== Xenopus laevis ybx2-a Y-box-binding protein 2-A [P21574] ==

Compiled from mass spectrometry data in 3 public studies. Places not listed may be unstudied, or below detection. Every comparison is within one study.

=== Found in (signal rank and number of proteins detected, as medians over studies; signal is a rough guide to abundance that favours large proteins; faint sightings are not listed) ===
* oocytes: #34 of 5100 (1 study)

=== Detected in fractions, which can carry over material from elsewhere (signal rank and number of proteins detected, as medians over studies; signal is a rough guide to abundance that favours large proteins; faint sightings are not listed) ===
* egg extract, sucrose gradient fraction: #2 of 2000 (1 study)

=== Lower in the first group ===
* UV-C irradiated DNA vs untreated DNA, in sperm chromatin re-isolated from Xenopus laevis egg extract: 2.3-fold (n=4)